Schizosaccharomyces pombe SPAC13C5.05c – Phosphoacetylglucosamine mutase 1

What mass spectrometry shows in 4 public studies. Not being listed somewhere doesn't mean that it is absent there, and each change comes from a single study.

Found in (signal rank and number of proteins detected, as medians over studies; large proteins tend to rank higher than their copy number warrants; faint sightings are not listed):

* cultured cells: rank 1500 of 3000 (2 studies, 1500 to 1600)

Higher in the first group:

* fission yeast p41-nmt1:slp1 cells grown in EMM; thiamine (3 h, slp1 repression) vs no thiamine (3 h): 1.6× (n=4)
* fission yeast p41-nmt1:slp1 cells grown in EMM; thiamine (4 h, slp1 repression) vs 0 h: 1.5× (n=4)
* fission yeast p41-nmt1:slp1 cells grown in EMM; thiamine (5 h, slp1 repression) vs 0 h: 1.8× (n=4)
* fission yeast p41-nmt1:slp1 cells grown in EMM; thiamine (6 h, slp1 repression) vs 0 h: 2.2× (n=4)
* culture medium of Schizosaccharomyces pombe cells grown in defined synthetic medium for 12 h; phosphate starvation for 12 h vs phosphate-replete medium: 2.7× (n=3)